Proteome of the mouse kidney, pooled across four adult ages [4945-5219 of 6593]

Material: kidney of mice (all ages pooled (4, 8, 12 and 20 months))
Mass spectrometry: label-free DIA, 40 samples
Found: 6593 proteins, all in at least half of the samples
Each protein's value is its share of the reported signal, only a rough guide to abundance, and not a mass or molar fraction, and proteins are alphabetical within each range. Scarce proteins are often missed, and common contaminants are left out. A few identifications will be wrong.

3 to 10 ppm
5730455P16Rik (RIKEN cDNA 5730455P16 gene)
Aasdhppt (L-aminoadipate-semialdehyde dehydrogenase-phosphopantetheinyl transferase)
Abca9 (ATP-binding cassette sub-family A member 9)
Adgre5 (Adhesion G protein-coupled receptor E5)
Akt2 (RAC-beta serine/threonine-protein kinase)
Aktip (AKT-interacting protein)
Aldh1a2 (Retinal dehydrogenase 2)
Aldh1l2 (Mitochondrial 10-formyltetrahydrofolate dehydrogenase)
Alg9 (Alpha-1,2-mannosyltransferase ALG9)
Anapc1 (Anaphase-promoting complex subunit 1)
Ankib1 (Ankyrin repeat and IBR domain-containing protein 1)
Ankrd23 (Ankyrin repeat domain-containing protein 23)
Ankrd44 (Serine/threonine-protein phosphatase 6 regulatory ankyrin repeat subunit B)
Anks1a (Ankyrin repeat and SAM domain-containing protein 1A)
Apom (Apolipoprotein M)
Arfrp1 (ADP-ribosylation factor-related protein 1)
Arg1 (Arginase-1)
Arl5a (ADP-ribosylation factor-like protein 5A)
Armt1 (Damage-control phosphatase ARMT1)
Arsa (Arylsulfatase A)
Atp2b2 (Plasma membrane calcium-transporting ATPase 2)
Atp2c1 (Calcium-transporting ATPase type 2C member 1)
Atp7a (Copper-transporting ATPase 1)
Atp9a (Probable phospholipid-transporting ATPase IIA)
Atxn7l3b (Ataxin-7-like protein 3B)
Bag3 (BAG family molecular chaperone regulator 3)
Basp1 (Brain acid soluble protein 1)
Bcar3 (Breast cancer anti-estrogen resistance protein 3 homolog)
Becn1 (Beclin-1)
Bop1 (Ribosome biogenesis protein BOP1)
C5 (Complement C5)
C9 (Complement component C9)
Camk2g (Calcium/calmodulin-dependent protein kinase type II subunit gamma)
Cdc40 (Pre-mRNA-processing factor 17)
Cdh6 (Cadherin-6)
Cdk9 (Cyclin-dependent kinase 9)
Cfhr2 (Complement factor H-related 2)
Clasp1 (CLIP-associating protein 1)
Cnnm3 (Metal transporter CNNM3)
Cnot3 (CCR4-NOT transcription complex subunit 3)
Col4a3 (Collagen alpha-3(IV) chain)
Cpn2 (Carboxypeptidase N subunit 2)
Crbn (Protein cereblon)
Cyb5d2 (Neuferricin)
Cyhr1 (Cysteine and histidine-rich protein 1)
Daam2 (Disheveled-associated activator of morphogenesis 2)
Dapk1 (Death-associated protein kinase 1)
Ddx47 (Probable ATP-dependent RNA helicase DDX47)
Ddx50 (ATP-dependent RNA helicase DDX50)
Degs1 (Sphingolipid delta(4)-desaturase DES1)
Derl2 (Derlin-2)
Dock6 (Dedicator of cytokinesis protein 6)
Dolpp1 (Dolichyldiphosphatase 1)
Dtnbp1 (Dysbindin)
Dxo (Decapping and exoribonuclease protein)
Dync2li1 (Cytoplasmic dynein 2 light intermediate chain 1)
Dyrk1a/Dyrk1b (Dual specificity tyrosine-phosphorylation-regulated kinase 1A)
Eif2d (Eukaryotic translation initiation factor 2D)
Emcn (Endomucin)
Entpd4 (Ectonucleoside triphosphate diphosphohydrolase 4)
Eogt (EGF domain-specific O-linked N-acetylglucosamine transferase)
Epdr1 (Mammalian ependymin-related protein 1)
Erlec1 (Endoplasmic reticulum lectin 1)
Esrp2 (Epithelial splicing regulatory protein 2)
Etnk1 (Ethanolamine kinase 1)
Evc (EvC complex member EVC)
Exoc6b (Exocyst complex component 6B)
Exog (Nuclease EXOG, mitochondrial)
Exosc10 (Exosome complex component 10)
Exosc2 (Exosome complex component RRP4)
Exosc4 (Exosome complex component RRP41)
Exosc5 (Exosome complex component RRP46)
F12 (Coagulation factor XII)
Fam151b (Protein FAM151B)
Fam50a (Protein FAM50A)
Fam76a (Protein FAM76A)
Fas (Tumor necrosis factor receptor superfamily member 6)
Fbxl20 (F-box/LRR-repeat protein 20)
Fbxo4 (F-box only protein 4)
Ferry3 (FERRY endosomal RAB5 effector complex subunit 3)
Fntb (Protein farnesyltransferase subunit beta)
Fto (Alpha-ketoglutarate-dependent dioxygenase FTO)
Fundc1 (FUN14 domain-containing protein 1)
Gbp3 (Guanylate-binding protein 3)
Gfpt2 (Glutamine--fructose-6-phosphate aminotransferase [isomerizing] 2)
Gnao1 (Guanine nucleotide-binding protein G(o) subunit alpha)
Gpx6 (Glutathione peroxidase 6)
Grb14 (Growth factor receptor-bound protein 14)
Gtf2b (Transcription initiation factor IIB)
Gucy1a2 (Guanylate cyclase)
H2-Eb1 (H-2 class II histocompatibility antigen, I-A beta chain)
Hps5 (BLOC-2 complex member HPS5)
Ifi204 (Interferon-activable protein 204)
Ighv4-1 (Immunoglobulin heavy variable 4-1)
Igkv10-95 (Immunoglobulin kappa variable 10-95)
Igkv14-126 (Immunoglobulin kappa variable 14-126)
Igkv2-137 (Immunoglobulin kappa chain variable 2-137)
Igkv6-32 (Immunoglobulin kappa variable 6-32)
Igkv8-30 (Immunoglobulin kappa chain variable 8-30)
Iglc2 (Ig lambda-2 chain C region)
Inppl1 (Phosphatidylinositol 3,4,5-trisphosphate 5-phosphatase 2)
Ints7 (Integrator complex subunit 7)
Ints8 (Integrator complex subunit 8)
Ipo4 (Importin-4)
Irgm2 (Immunity-related GTPase family M protein 2)
Isca1 (Iron-sulfur cluster assembly 1 homolog, mitochondrial)
Isy1 (Pre-mRNA-splicing factor ISY1 homolog)
Itga7 (Integrin alpha-7)
Itga8 (Integrin alpha-8)
Itsn1 (Intersectin-1)
Jmjd6 (Bifunctional arginine demethylase and lysyl-hydroxylase JMJD6)
Keap1 (Kelch-like ECH-associated protein 1)
Kiaa2013 (Uncharacterized protein KIAA2013)
Kif16b (Kinesin-like protein KIF16B)
Kif1c (Kinesin-like protein KIF1C)
Kmt2d (Histone-lysine N-methyltransferase 2D)
Las1l (Ribosomal biogenesis protein LAS1L)
Lcn2 (Neutrophil gelatinase-associated lipocalin)
Ldb3 (LIM domain-binding protein 3)
Lifr (Leukemia inhibitory factor receptor)
Lipt1 (Lipoyl amidotransferase LIPT1, mitochondrial)
Lsp1 (Lymphocyte-specific protein 1)
Luzp1 (Leucine zipper protein 1)
Map3k4 (Mitogen-activated protein kinase kinase kinase 4)
Mcmbp (Mini-chromosome maintenance complex-binding protein)
Med4 (Mediator of RNA polymerase II transcription subunit 4)
Mfsd4a (Major facilitator superfamily domain-containing protein 4A)
Mfsd6 (Major facilitator superfamily domain-containing protein 6)
Mical3 ([F-actin]-monooxygenase MICAL3)
Micu2 (Calcium uptake protein 2, mitochondrial)
Micu3 (Calcium uptake protein 3, mitochondrial)
Minpp1 (Multiple inositol polyphosphate phosphatase 1)
Mlxipl (Carbohydrate-responsive element-binding protein)
Mogat2 (2-acylglycerol O-acyltransferase 2)
Mon1a (Vacuolar fusion protein MON1 homolog A)
Mpv17l2 (Mpv17-like protein 2)
Mterf2 (Transcription termination factor 2, mitochondrial)
Mtfmt (Methionyl-tRNA formyltransferase, mitochondrial)
Mtg2 (Mitochondrial ribosome-associated GTPase 2)
Mtmr1 (Phosphatidylinositol-3-phosphate phosphatase MTMR1)
Mtr (Methionine synthase)
Mtss1 (Protein MTSS 1)
Mul1 (Mitochondrial ubiquitin ligase activator of NFKB 1)
Mvb12a (Multivesicular body subunit 12A)
Myo5a (Unconventional myosin-Va)
Naa30 (N-alpha-acetyltransferase 30)
Nadk (NAD kinase)
Nckipsd (NCK-interacting protein with SH3 domain)
Ndst1 (Bifunctional heparan sulfate N-deacetylase/N-sulfotransferase 1)
Ndufaf6 (NADH dehydrogenase (ubiquinone) complex I, assembly factor 6)
Nectin3 (Nectin-3)
Nf2 (Merlin)
Nherf4 (Na(+)/H(+) exchange regulatory cofactor NHE-RF4)
Nid2 (Nidogen-2)
Noa1 (Nitric oxide-associated protein 1)
Nos3 (Nitric oxide synthase 3)
Nt5c3b (7-methylguanosine phosphate-specific 5'-nucleotidase)
Ntmt1 (N-terminal Xaa-Pro-Lys N-methyltransferase 1)
Ocln (Occludin)
Optn (Optineurin)
Orai1 (Calcium release-activated calcium channel protein 1)
P3h1 (Prolyl 3-hydroxylase 1)
P3h2 (Prolyl 3-hydroxylase 2)
Pacs1 (Phosphofurin acidic cluster sorting protein 1)
Padi2 (Protein-arginine deiminase type-2)
Paf1 (RNA polymerase II-associated factor 1 homolog)
Papola (Poly(A) polymerase alpha)
Pard3 (Partitioning defective 3 homolog)
Pard3b (Partitioning defective 3 homolog B)
Paxbp1 (PAX3- and PAX7-binding protein 1)
Pbxip1 (Pre-B-cell leukemia transcription factor-interacting protein 1)
Pcyox1l (Prenylcysteine oxidase 1-like)
Pdcd2l (Programmed cell death protein 2-like)
Pde2a (cGMP-dependent 3',5'-cyclic phosphodiesterase)
Pdlim3 (PDZ and LIM domain protein 3)
Pelo (Protein pelota homolog)
Pgam5 (Serine/threonine-protein phosphatase PGAM5, mitochondrial)
Pik3cb (Phosphatidylinositol 4,5-bisphosphate 3-kinase catalytic subunit beta isoform)
Plcl1 (Inactive phospholipase C-like protein 1)
Plek (Pleckstrin)
Plxnb1 (Plexin-B1)
Pold3 (DNA polymerase delta subunit 3)
Ppil3 (Peptidyl-prolyl cis-trans isomerase-like 3)
Ppp1r10 (Serine/threonine-protein phosphatase 1 regulatory subunit 10)
Ppp4r2 (Serine/threonine-protein phosphatase 4 regulatory subunit 2)
Ppp6r2 (Serine/threonine-protein phosphatase 6 regulatory subunit 2)
Prkci (Protein kinase C iota type)
Prkd2 (Serine/threonine-protein kinase D2)
Prp4k (Serine/threonine-protein kinase PRP4 homolog)
Ptgds (Prostaglandin-H2 D-isomerase)
Ptp4a1 (Protein tyrosine phosphatase type IVA 1)
Ptprd (Receptor-type tyrosine-protein phosphatase delta)
Pvalb (Parvalbumin alpha)
Pwp1 (Periodic tryptophan protein 1 homolog)
Rab3b (Ras-related protein Rab-3B)
Rab3il1 (Guanine nucleotide exchange factor for Rab-3A)
Ralgapa2 (Ral GTPase-activating protein subunit alpha-2)
Rasa1 (RAS p21 protein activator 1)
Rchy1 (RING finger and CHY zinc finger domain-containing protein 1)
Reg3b (Regenerating islet-derived protein 3-beta)
Rgs6 (Regulator of G-protein signaling 6)
Rhof (Rho-related GTP-binding protein RhoF)
Rmdn2 (Regulator of microtubule dynamics protein 2)
Rnf2 (E3 ubiquitin-protein ligase RING2)
Rnf213 (E3 ubiquitin-protein ligase RNF213)
Rngtt (mRNA-capping enzyme)
Rpap3 (RNA polymerase II-associated protein 3)
Rpp30 (Ribonuclease P protein subunit p30)
Rps6ka4 (Ribosomal protein S6 kinase alpha-4)
Rrm2b (Ribonucleoside-diphosphate reductase subunit M2 B)
Rrp12 (RRP12-like protein)
Sbno1 (Protein strawberry notch homolog 1)
Sdf4 (45 kDa calcium-binding protein)
Septin10 (Septin-10)
Serinc3 (Serine incorporator 3)
Sh2b1 (SH2B adapter protein 1)
Shc1 (SHC-transforming protein 1)
Sin3a (Paired amphipathic helix protein Sin3a)
Slain2 (SLAIN motif-containing protein 2)
Slc14a2 (Urea transporter 2)
Slc1a4 (Neutral amino acid transporter A)
Slc25a34 (Solute carrier family 25 member 34)
Slc2a4 (Solute carrier family 2, facilitated glucose transporter member 4)
Slc4a1ap (Solute carrier family 4 (anion exchanger), member 1, adaptor protein)
Slc7a5 (Large neutral amino acids transporter small subunit 1)
Smtn (Smoothelin)
Spint1 (Kunitz-type protease inhibitor 1)
Spint2 (Kunitz-type protease inhibitor 2)
Sra1 (Steroid receptor RNA activator 1)
Ss18 (Protein SSXT)
St3gal6 (Type 2 lactosamine alpha-2,3-sialyltransferase)
Stag2 (Cohesin subunit SA-2)
Stambp (STAM-binding protein)
Taf6 (Transcription initiation factor TFIID subunit 6)
Tecpr1 (Tectonin beta-propeller repeat-containing protein 1)
Tex10 (Testis-expressed protein 10)
Tgfbr1 (TGF-beta receptor type-1)
Thg1l (Probable tRNA(His) guanylyltransferase)
Tle5 (TLE family member 5)
Tm7sf2 (Delta(14)-sterol reductase TM7SF2)
Tmem168 (Transmembrane protein 168)
Tmem35a (Novel acetylcholine receptor chaperone)
Tmem41a (Transmembrane protein 41A)
Tmem87a (Transmembrane protein 87A)
Tmem97 (Sigma intracellular receptor 2)
Tnfrsf21 (Tumor necrosis factor receptor superfamily member 21)
Tor3a (Torsin-3A)
Tprn (Taperin)
Trim23 (E3 ubiquitin-protein ligase TRIM23)
Tsen34 (tRNA-splicing endonuclease subunit Sen34)
Tspan15 (Tetraspanin-15)
Tssc4 (U5 small nuclear ribonucleoprotein TSSC4)
Ubr1 (E3 ubiquitin-protein ligase UBR1)
Ucp1 (Mitochondrial brown fat uncoupling protein 1)
Uhrf1bp1 (UHRF1 (ICBP90)-binding protein 1)
Usp46 (Ubiquitin carboxyl-terminal hydrolase 46)
Utp18 (U3 small nucleolar RNA-associated protein 18 homolog)
Vamp3 (Vesicle-associated membrane protein 3)
Vav2 (Guanine nucleotide exchange factor VAV2)
Vcpip1 (Deubiquitinating protein VCPIP1)
Vps37a (Vacuolar protein sorting-associated protein 37A)
Vps41 (Vacuolar protein sorting-associated protein 41 homolog)
Vps8 (Vacuolar protein sorting-associated protein 8 homolog)
Wac (WW domain-containing adapter protein with coiled-coil)
Wdr18 (WD repeat-containing protein 18)
Wdr45b (WD repeat domain phosphoinositide-interacting protein 3)
Wrap73 (WD repeat-containing protein WRAP73)
Wtap (Pre-mRNA-splicing regulator WTAP)
Wwox (WW domain-containing oxidoreductase)
Xrcc1 (DNA repair protein XRCC1)
Ylpm1 (YLP motif-containing protein 1)
Yrdc (Threonylcarbamoyl-AMP synthase)
Zfyve16 (Zinc finger FYVE domain-containing protein 16)
Zfyve21 (Zinc finger FYVE domain-containing protein 21)
Zmiz1 (Zinc finger MIZ domain-containing protein 1)